CELE_Y38H8A.3, Protein kinase domain-containing protein in Caenorhabditis elegans

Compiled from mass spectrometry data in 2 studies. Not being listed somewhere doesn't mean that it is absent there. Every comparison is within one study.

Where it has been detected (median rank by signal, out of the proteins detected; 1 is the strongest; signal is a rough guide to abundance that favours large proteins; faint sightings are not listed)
- adult worm [#1400 of 2100 (1 study)]

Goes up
- adult day 10 vs adult day 5 — single whole adult Caenorhabditis elegans worms — 3.8-fold (n=10)

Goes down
- adult day 5 vs adult day 1 — single whole adult Caenorhabditis elegans worms — 2.9-fold (n=11)
- day 5 vs day 1 of adulthood, wild type — whole adult C. elegans worms — 3.5-fold (n=4)